## IntS4 Integrator complex subunit 4, Drosophila melanogaster

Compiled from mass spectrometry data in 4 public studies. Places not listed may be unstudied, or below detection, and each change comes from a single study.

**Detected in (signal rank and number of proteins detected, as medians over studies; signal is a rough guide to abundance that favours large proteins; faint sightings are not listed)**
- S2R+ cells  #2300 of 4200 (1 study)

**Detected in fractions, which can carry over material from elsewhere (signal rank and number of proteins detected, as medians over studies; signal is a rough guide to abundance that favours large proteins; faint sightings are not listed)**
- embryo, nucleus  #830 of 3600 (1 study)

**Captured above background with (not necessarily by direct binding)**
- NTAP-Ph pull-down vs mock pull-down, in anti-protein A pull-downs from cryo-milled Drosophila melanogaster embryos: 9.5-fold (n=3)
- FLAG-dIntS13 wild-type pull-down vs naive cells pull-down, in anti-FLAG pull-downs from nuclear extracts of Drosophila S2 cells: 16-fold (n=3)